## Bordetella pertussis glnH (Glutamine-binding periplasmic protein)

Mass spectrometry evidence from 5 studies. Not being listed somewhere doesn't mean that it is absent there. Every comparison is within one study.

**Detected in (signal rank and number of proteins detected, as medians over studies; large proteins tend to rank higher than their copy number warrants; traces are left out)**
  cultured cells [#110 of 1500 (4 studies, 56 to 310)]

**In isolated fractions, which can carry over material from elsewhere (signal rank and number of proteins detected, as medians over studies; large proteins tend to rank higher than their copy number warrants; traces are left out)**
  cultured cells, culture medium [#17 of 710 (1 study)]

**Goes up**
  hfq deletion vs wild type, both in iron-replete medium — Bordetella pertussis Tohama I cultured in Steiner-Scholte medium — 3.7x (n=4)
  hfq deletion vs wild type, both in iron-depleted medium — Bordetella pertussis Tohama I cultured in Steiner-Scholte medium — 2x (n=4)
  26 h vs 22 h of batch culture — Bordetella pertussis Tohama I cells from batch bioreactor cultures in chemically defined Stainer-Scholte-derived medium — 1.6x (n=3)

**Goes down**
  iron-depleted vs iron-replete medium, hfq mutant — Bordetella pertussis Tohama I cultured in Steiner-Scholte medium — 1.8x (n=4)